Procathepsin L (CTSL) in Bos taurus

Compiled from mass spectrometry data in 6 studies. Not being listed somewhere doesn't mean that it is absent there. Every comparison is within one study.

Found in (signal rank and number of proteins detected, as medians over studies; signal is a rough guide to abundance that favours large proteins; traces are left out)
* rumen wall | no. 120 of 560 (1 study)
* kefir (microbial community with Bos taurus) | no. 190 of 390 (1 study)
* milk | no. 220 of 400 (1 study)
* liver | no. 330 of 720 (1 study)
* cottage cheese (microbial community with Bos taurus) | no. 430 of 700 (1 study)
* kidney | no. 1400 of 5200 (1 study)
* myoblasts | no. 1600 of 4800 (1 study)
* Brie cheese (microbial community with Bos taurus) | no. 900 of 1400 (1 study)
* blastocyst | no. 1300 of 2300 (1 study)

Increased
* heat inactivation after EV depletion vs no heat inactivation [small extracellular vesicles isolated by ultracentrifugation from foetal bovine serum]: 3.8x (n=3)
* heat inactivation after EV depletion vs heat inactivation before EV depletion [small extracellular vesicles isolated by ultracentrifugation from foetal bovine serum]: 2.5x (n=3)

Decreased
* conventional differentiation medium vs undifferentiated myoblasts in myoblast medium [primary bovine myoblast lines derived from skeletal muscle and expanded in culture]: 1.4x (n=2)